== 2,3-Dihydroxybenzoic acid ==

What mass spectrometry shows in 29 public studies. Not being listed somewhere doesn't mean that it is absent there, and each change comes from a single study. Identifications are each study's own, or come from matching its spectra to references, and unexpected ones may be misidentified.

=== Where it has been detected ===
  blood plasma (Homo sapiens) [3 studies]
  urine (Homo sapiens) [3 studies]
  blood serum (Homo sapiens) [2 studies]
  feces (Homo sapiens) [2 studies]
  liver (Mus musculus) [2 studies]
  kidney (Mus musculus) [2 studies]
  blood plasma (Mus musculus) [2 studies]
  blood plasma (Rattus norvegicus) [2 studies]
  root (Cynodon transvaalensis with Belonolaimus longicaudatus) [1 study]
  cultured cells (Escherichia coli) [1 study]
  prostate (Homo sapiens) [1 study]
  intestinal lumen (Homo sapiens) [1 study]
  stool (Homo sapiens) [1 study]
  HEK293 cells (Homo sapiens) [1 study]
  MIA PaCa-2 cells (Homo sapiens) [1 study]
  A-498 cells (Homo sapiens) [1 study]
  UMRC-2 cells (Homo sapiens) [1 study]
  UMRC-6 cells (Homo sapiens) [1 study]
  cecal contents (Mus musculus) [1 study]
  stress erythroid progenitors (Mus musculus) [1 study]
  hematopoietic stem and progenitor cells (Mus musculus) [1 study]
  bladder (Mus musculus) [1 study]
  quadriceps muscle (Mus musculus) [1 study]
  brain (Mus musculus) [1 study]
  feces (Mus musculus) [1 study]
  kernel (Zea mays) [1 study]

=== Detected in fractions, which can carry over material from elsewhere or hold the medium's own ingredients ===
  cardiac fibroblasts, culture medium (Homo sapiens) [1 study]
  reactor water, culture medium (microbial community) [1 study]

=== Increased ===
  mild COVID-19 vs SARS-CoV-2 negative, in serum of patients tested for SARS-CoV-2: 2.9× (n=17)

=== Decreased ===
  last week before death vs more than 12 weeks before death, in urine of patients with lung cancer: 2.7× (n=26)